Naglu – Alpha-N-acetylglucosaminidase, Mus musculus

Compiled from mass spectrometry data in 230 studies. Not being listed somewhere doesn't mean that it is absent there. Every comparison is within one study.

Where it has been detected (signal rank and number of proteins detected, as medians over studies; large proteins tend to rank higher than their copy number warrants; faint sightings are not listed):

* liver sinusoidal endothelial cells [rank 64 of 6500 (1 study)]
* liver endothelial cells [rank 95 of 4100 (1 study)]
* sperm [rank 210 of 4200 (3 studies, 200 to 250)]
* reprogrammed hepatocytes [rank 220 of 3800 (1 study)]
* podocytes [rank 470 of 7400 (1 study)]
* peritoneal mast cells [rank 400 of 4700 (1 study)]
* blood myeloid cells [rank 470 of 6000 (1 study)]
* preosteoclasts [rank 470 of 5600 (1 study)]
* B16 cells [rank 660 of 5600 (1 study)]
* cultured microglia [rank 780 of 7000 (1 study)]
* bone marrow-derived macrophages [rank 560 of 3600 (7 studies, 180 to 1100)]
* Hoxb8-derived macrophages [rank 710 of 5100 (2 studies, 650 to 760)]
* splenic red pulp macrophages [rank 840 of 6400 (1 study)]
* lung fibroblasts [rank 920 of 7100 (1 study)]
* skin fibroblasts [rank 870 of 5400 (1 study)]
* osteoclasts [rank 730 of 3400 (1 study)]
* mini-oocytes [rank 1000 of 6000 (1 study)]
* blood basophils [rank 810 of 3700 (1 study)]
* aortic arch [rank 550 of 1700 (1 study)]
* nucleus pulposus [rank 880 of 4300 (1 study)]
* hepatocytes [rank 1200 of 7100 (2 studies, 1100 to 1200)]
* MIN6 cells [rank 1100 of 5600 (2 studies, 850 to 1400)]
* blood plasma [rank 540 of 1200 (2 studies, 520 to 560)]
* IMG microglial cells [rank 1400 of 7700 (2 studies, 1300 to 1500)]
* distal colon [rank 1300 of 6000 (1 study)]
* cancer-associated fibroblasts [rank 1200 of 5500 (1 study)]
* dorsal root ganglion macrophages [rank 710 of 1900 (1 study)]
* peritoneal macrophages [rank 1400 of 6800 (1 study)]
* bone marrow-derived macrophages (Mus musculus with Mycobacterium avium) [rank 770 of 2100 (1 study)]
* proximal colon [rank 1300 of 5900 (1 study)]
* testis [rank 1300 of 5100 (6 studies, 390 to 6300)]
* AML12 cells [rank 1100 of 4100 (1 study)]
* NCU10K cells [rank 1100 of 3600 (1 study)]
* 3T3-L1 adipocytes [rank 970 of 3000 (1 study)]
* orthotopic ovarian tumor [rank 580 of 930 (1 study)]
* back skin dermis [rank 830 of 1900 (1 study)]
* peritoneal exudate cells [rank 1400 of 4700 (1 study)]
* neural stem cells [rank 760 of 1500 (1 study)]
* lineage-negative bone marrow cells [rank 1300 of 4000 (1 study)]
* cortical astrocytes [rank 1600 of 6500 (1 study)]
* cortical cultures (Mus musculus with Human alphaherpesvirus 1) [rank 1300 of 4100 (1 study)]
* bone marrow inflammatory monocytes [rank 1700 of 6700 (1 study)]
* hematopoietic progenitor cells [rank 1700 of 6600 (1 study)]
* AML cells [rank 1600 of 5600 (1 study)]
* immortalized bone marrow-derived macrophages [rank 1200 of 3200 (2 studies, 1100 to 1300)]
* pancreatic islets [rank 1800 of 7200 (2 studies, 1100 to 2600)]
* liver [rank 1600 of 5300 (39 studies, middle half 1400 to 2100)]
* ear dermis [rank 990 of 2000 (1 study)]
* mast cells [rank 1900 of 6600 (1 study)]
* ileum [rank 1800 of 6100 (1 study)]
* EpH4 cells [rank 980 of 1800 (1 study)]
* cortical cultures [rank 1500 of 4200 (1 study)]
* thoracic aorta [rank 2100 of 7900 (1 study)]
* Th2 cells [rank 2000 of 7200 (2 studies, 2000 to 2100)]
* bone marrow [rank 2100 of 7600 (2 studies, 1800 to 2400)]
* pulmonary artery smooth muscle cells [rank 1100 of 2200 (1 study)]
* brain endothelial cells [rank 1800 of 5500 (3 studies, 1200 to 3300)]
* fibroblasts [rank 1900 of 6400 (2 studies, 1100 to 2800)]
* KP-1 cells [rank 1500 of 3600 (1 study)]
* aorta [rank 1700 of 4600 (2 studies, 770 to 2700)]
* cerebrospinal fluid [rank 1200 of 1900 (3 studies, 840 to 1300)]
* N9 microglia [rank 2100 of 6300 (1 study)]
* BV-2 cells [rank 2000 of 5300 (2 studies, 1300 to 2700)]
* large intestine [rank 2300 of 7300 (1 study)]
* induced regulatory T cells [rank 1700 of 3800 (1 study)]
* subcutaneous white adipose tissue [rank 2100 of 6100 (1 study)]
* gonadal adipose tissue [rank 2200 of 6400 (1 study)]
* Ba/F3 cells [rank 2100 of 5300 (2 studies, 1500 to 2600)]
* pancreatic cancer cells [rank 2400 of 7100 (1 study)]
* gonadal white adipocytes [rank 2600 of 7600 (1 study)]
* CD4+ T cells [rank 2500 of 7100 (6 studies, 1800 to 3600)]
* LLC cells [rank 2200 of 5500 (1 study)]
* C2C12 cells [rank 2400 of 6100 (2 studies, 2300 to 2400)]
* spleen [rank 2600 of 7000 (6 studies, 1400 to 4100)]
* B cells [rank 2600 of 6800 (2 studies, 1700 to 3500)]
* microglia [rank 2500 of 5800 (4 studies, 2200 to 3100)]
* KPK cells [rank 2000 of 3700 (1 study)]
* embryonic fibroblasts [rank 2800 of 6500 (9 studies, middle half 2200 to 3300)]
* kidney [rank 2800 of 6600 (9 studies, middle half 2500 to 3700)]
* spinal cord stem cell cultures [rank 2400 of 4900 (1 study)]
* spleen T cells [rank 2000 of 3300 (1 study)]
* Th17 cells [rank 2700 of 6000 (1 study)]
* glomeruli [rank 3500 of 9700 (1 study)]
* hepatoma cells [rank 3300 of 8600 (1 study)]
* adipose tissue [rank 2800 of 6500 (1 study)]
* bEnd.3 cells [rank 2600 of 5600 (1 study)]
* astrocytes [rank 2800 of 6200 (1 study)]
* lung neutrophils [rank 2200 of 3800 (1 study)]
* CD8+ T cells [rank 2900 of 6800 (7 studies, 1300 to 4600)]
* T cells [rank 2600 of 5100 (2 studies, 2400 to 2800)]
* LM3 cells [rank 2800 of 5800 (1 study)]
* cortex [rank 3000 of 6700 (1 study)]
* lung [rank 3000 of 6300 (9 studies, middle half 2200 to 3700)]
* cytotoxic T cells [rank 3000 of 6700 (4 studies, 2500 to 3500)]
* intestinal epithelial cells [rank 3200 of 7300 (1 study)]
* calvaria [rank 2500 of 4600 (1 study)]
* spinal cord neural stem cells [rank 2800 of 5400 (1 study)]
* pancreas [rank 3400 of 7900 (1 study)]
* cortico-hippocampal neurons [rank 2400 of 4000 (1 study)]
* NSC-34 cells [rank 3100 of 6300 (1 study)]
* bone marrow monocytes [rank 2500 of 4100 (1 study)]
* forebrain [rank 3500 of 7600 (1 study)]
* bone marrow neutrophils [rank 2400 of 3400 (1 study)]
* hippocampal neurons [rank 3500 of 7300 (2 studies, 3200 to 3700)]
* colon [rank 3200 of 6100 (2 studies, 2800 to 3600)]
* NIH-3T3 cells [rank 3000 of 5400 (2 studies, 2400 to 3600)]
* ML-1 cells [rank 3500 of 7100 (1 study)]
* kidney tubules [rank 3200 of 6100 (2 studies, 3100 to 3400)]
* intestine [rank 3700 of 7600 (3 studies, 1600 to 4600)]
* full-grown oocytes [rank 2700 of 4200 (1 study)]
* retina [rank 3200 of 5800 (1 study)]
* heart [rank 3200 of 5400 (4 studies, 2900 to 3600)]
* primary neurons [rank 4300 of 9200 (1 study)]
* brain [rank 3500 of 5800 (5 studies, 1700 to 5700)]
* activated B cells [rank 4000 of 7800 (2 studies, 3800 to 4200)]
* stomach [rank 4000 of 7700 (3 studies, 3700 to 4400)]
* hippocampus [rank 4100 of 7600 (2 studies, 2900 to 5200)]
* cardiomyocytes [rank 3500 of 5500 (1 study)]
* neural progenitor cells [rank 3900 of 6300 (1 study)]
* pelvis [rank 3800 of 6100 (1 study)]
* kidney glomerulus [rank 4700 of 8800 (1 study)]
* MH22a cells [rank 4000 of 6300 (1 study)]
* thymus [rank 4500 of 8000 (1 study)]
* cortical neurons [rank 4200 of 6900 (1 study)]
* thalamus [rank 4800 of 8800 (1 study)]
* femur [rank 4200 of 6200 (1 study)]
* forearm bone [rank 4300 of 6400 (1 study)]
* lymph node T cells [rank 4600 of 7000 (1 study)]
* blood progenitor cells [rank 5600 of 8300 (1 study)]

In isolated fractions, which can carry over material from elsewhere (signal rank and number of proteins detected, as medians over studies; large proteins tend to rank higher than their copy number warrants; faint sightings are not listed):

* B16-F1 cells, extracellular vesicles [rank 90 of 1500 (1 study)]
* 9091 pancreatic cancer cells, culture medium [rank 130 of 2700 (1 study)]
* testis, extracellular vesicles [rank 82 of 500 (1 study)]
* RAW264.7 cells, culture medium [rank 110 of 680 (1 study)]
* 8661 pancreatic cancer cells, culture medium [rank 220 of 2600 (1 study)]
* B16-F1R2 cells, extracellular vesicles [rank 220 of 1500 (1 study)]
* brain endothelial cells, extracellular vesicles [rank 420 of 4900 (1 study)]
* B16-F10 cells, extracellular vesicles [rank 250 of 1500 (1 study)]
* cancer-associated fibroblasts, culture medium [rank 410 of 3400 (1 study)]
* hepatic stellate cells, cytosol [rank 600 of 3100 (1 study)]
* reprogrammed hepatocytes, culture medium [rank 450 of 1700 (1 study)]
* brain endothelial cells, culture medium [rank 570 of 2000 (1 study)]
* primary myoblasts, cytoplasm [rank 820 of 3800 (1 study)]
* hepatic stellate cells, membranes [rank 990 of 3900 (1 study)]
* small intestinal epithelial cells, cytosol [rank 1100 of 4900 (1 study)]
* small intestinal epithelial cells, membranes [rank 1400 of 6400 (1 study)]
* gonadal white adipocytes, culture medium [rank 1800 of 6900 (1 study)]

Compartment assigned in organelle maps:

* lysosome [kidney, liver]

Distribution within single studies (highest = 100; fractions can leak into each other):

* liver 100, kidney 45, brain 23
* cultured microglia 100, BV-2 cells 12, microglia 7
* liver 100, kidney 51, brain 23
* liver 100, spleen 94, bone marrow 73, subcutaneous white adipose tissue 64, down to brain 15

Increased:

* aorta arch of adult male Ldlr-/- mice; high-fat diet vs normal chow diet: 1.6x (n=5)
* B cells purified from lymph nodes of adult C57BL/6 mice; anti-IgM (40 h) vs naive: 1.9x (n=3)
* B cells purified from lymph nodes of adult C57BL/6 mice; anti-IgM + anti-CD40 (40 h) vs naive: 1.7x (n=3)
* B cells purified from lymph nodes of adult C57BL/6 mice; anti-IgM + anti-CD40 + IL-4 (40 h) vs naive: 1.8x (n=3)
* B cells purified from lymph nodes of adult C57BL/6 mice; anti-IgM + IL-4 (40 h) vs naive: 2.1x (n=3)
* mouse EPP2 pancreatic cancer cells with doxycycline-induced Cas9; 50 nM rapamycin (40 h) vs DMSO in Elp3 knockout cells: 1.8x (n=5)
* mouse embryonic stem cell-derived gastruloids; 120 h vs 0 h: quantified only in 120 h (n=3)
* mouse embryonic stem cell-derived gastruloids; 96 h vs 0 h: quantified only in 96 h (n=3)
* neutrophils differentiated from mouse Hoxb8 cells for 4 days vs mouse Hoxb8 cell-derived progenitors, before differentiation; day 4 neutrophils vs day 0 progenitors, control cells: 1.9x (n=3)
* kidney of adult mice; unilateral ureteral obstruction vs sham operation: 13x (n=5)
* lung tissue of mice; bleomycin-induced fibrosis at day 28 vs healthy day 0: 1.6x (n=4)
* quiescent primary lung fibroblasts from mice, grown to confluence in culture; 32 °C vs 37 °C, both in 350 mOsm/l medium: 1.3x (n=2)
* extracellular vesicles from mouse macrophage cultures; Ba-EVs (periodontitis model) vs control EVs: 1.4x (n=3)
* macrophages differentiated in culture from mouse Hoxb8 progenitors with M-CSF; LPS (100 ng/ml, 24 h) vs untrained: 1.5x (n=4)
* matrix vesicles isolated from extracellular matrix of MC3T3-E1 mouse osteoblast cultures; day 21 vs day 7 of osteogenic differentiation: 2.1x (n=3)
* mouse MH22a hepatoma cells; tirapazamine-resistant subline (kept in 5 µM tirapazamine) vs parental line: 1.5x (n=3)
* oocyte-like cells (mini-oocytes) induced in culture from mouse embryonic stem cells vs fully grown oocytes collected from ovaries of mice; 4F mini-oocytes (day 21) vs in vivo fully grown oocytes: 6.4x (n=3)
* oocyte-like cells (mini-oocytes) induced in culture from mouse embryonic stem cells vs fully grown oocytes collected from ovaries of mice; 8F mini-oocytes (day 21) vs in vivo fully grown oocytes: 5.1x (n=3)
* pancreatic islets of female mice; beta-cell Vps41 knockout vs floxed control: 2.1x (n=3)
* spleen of C57BL/6J mice; 4 weeks vs 1 week of age: 1.5x (n=10)
* superior mesenteric artery of 14-week-old mice; smooth muscle-specific LRP1 knockout vs wild type: quantified only in LRP1 knockout (n=4)

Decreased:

* secreted proteins in concentrated culture supernatant of mouse 9091 pancreatic cancer cells; trametinib plus nintedanib (3 days) vs untreated: 2.5x (n=3)
* secreted proteins in concentrated culture supernatant of mouse 9091 pancreatic cancer cells; trametinib plus nintedanib (7 days) vs untreated: 2.1x (n=3)
* splenic B cells from Cd23-cre mice activated for 24 h on CD40L-expressing feeder cells with IL-4; Eif4a1 knockout vs wild type: 2.1x (n=3)
* primary B cells from mouse lymph nodes, activated in culture; LPS + IL-4 stimulation vs naive: 2.2x (n=3)
* FACS-sorted blood progenitor cells from mice; GATA-2 -77 enhancer mutant vs wild type: 1.9x (n=3)
* CD8+ T cells from wild-type mice; CD3/CD28 stimulation for 48 h vs not stimulated, Foxk1 knockout: 2.5x (n=4)
* Hoxb8-immortalized myeloid progenitors from C57BL/6 mice differentiated into macrophages in culture; CCDC134 knockout vs control sgRen: 1.6x (n=4)
* immortalized adult-derived mouse microglial (IMG) cells; LPS (24 h) vs untreated, in wild type cells: 1.9x (n=3)
* immortalized adult-derived mouse microglial (IMG) cells; LPS (24 h) vs untreated, in Kdm5b knockout cells: 2x (n=3)
* intestinal epithelial cells isolated from the colon of mice; wild-type Citrobacter rodentium infection vs uninfected: 1.4x (n=2)
* liver of mice fed a choline-deficient, L-amino acid-defined, high-fat diet; Cideb ASO vs control ASO, both on CDAHFD: 1.5x (n=6)
* livers of adult female mice after 24 h fasting; hepatocyte Tsc1 knockout with RagA GTP vs wild type: 1.4x (n=4)
* whole lung of C57BL/6 mice; old (24 months) vs young (3 months): quantified only in young (n=4)
* mouse MBEC4 brain microvascular endothelial cells; low arginine vs normal arginine medium, both with DMSO: 1.9x (n=3)
* mouse MBEC4 brain microvascular endothelial cells; low arginine vs normal arginine medium, both with GCN2iB: 1.6x (n=3)
* allograft tumors of mouse melanoma cells grown in C57BL/6 mice; Ndufs4 knockout vs non-targeting control: 1.4x (n=4)
* oocytes isolated from mouse ovaries; postnatal day 10 vs day 5: 1.5x (n=6)
* conditioned medium of cultured pancreatic cancer cells derived from KPCP mouse tumors; BB94 vs DMSO: 1.9x (n=3)
* serum-free culture medium (secretome) of mouse RAW264.7 macrophages; repeated LPS stimulation (LPS-tolerant) vs untreated: 6.5x (n=4)
* serum-free culture medium (secretome) of mouse RAW264.7 macrophages; repeated LPS stimulation (LPS-tolerant) vs single LPS stimulation: 5.4x (n=4)
* in vitro polarised CD4+ T cells from spleen and lymph nodes of mice; pathogenic Th2 (TSLP + anti-GITR) vs classical Th2 polarisation, in HDAC1 knockout cells: 1.9x (n=4)

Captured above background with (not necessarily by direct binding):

* lysosomal immunoprecipitates from doxycycline-inducible Cas9 mouse embryonic fibroblasts expressing TMEM192 tags; TMEM192-3xHA Lyso-IP vs TMEM192-2xFlag control IP: 2.5x (n=4)
* phagosome lumen proximity-labeling pull-downs from immortalized mouse bone marrow-derived macrophages; HRP-coated E. coli phagosome labeling vs unlabeled E. coli control: 22x (n=3)

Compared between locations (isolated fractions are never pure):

* Mus musculus; brain capillary fraction vs whole brain lysate: 3.2x higher (n=4)
* Mus musculus; isolated brain endothelial cells vs full brain tissue: 4.5x higher (n=4)
* Mus musculus; kidney vs brain: 1.9x higher (n=2)
* Mus musculus; kidney vs brain: 2.2x higher (n=2)
* Mus musculus nuclear extract; kidney vs liver, ZT4: 1.6x lower (n=3)
* Mus musculus nuclear extract; kidney vs liver, ZT7: 1.9x lower (n=3)
* Mus musculus; liver vs brain: 4.3x higher (n=2)
* Mus musculus nuclear extract; lung vs liver, ZT7: 2.4x lower (n=3)
* Mus musculus nuclear extract; lung vs liver, ZT10: 3.2x lower (n=3)
* Mus musculus; sorted mast cells vs total peritoneal exudate cells: 6.3x higher (n=6)